== Atypical kinase COQ8A, mitochondrial (COQ8A) in Gallus gallus ==

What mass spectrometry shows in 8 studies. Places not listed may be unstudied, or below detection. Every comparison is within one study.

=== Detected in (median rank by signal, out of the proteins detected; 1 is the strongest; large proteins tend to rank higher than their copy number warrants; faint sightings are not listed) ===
breast muscle [rank 440 of 840 (2 studies, 240 to 640)]
liver [rank 1200 of 5300 (1 study)]
midbrain [rank 1700 of 5800 (1 study)]
chondrogenic micromass culture [rank 2000 of 5900 (1 study)]
DT40 cells [rank 2300 of 4100 (1 study)]
brain [rank 3100 of 6300 (1 study)]

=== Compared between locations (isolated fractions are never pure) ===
migrasomes (trypsin) vs cell body [Gallus gallus embryo cells]: 1.5x higher (n=2)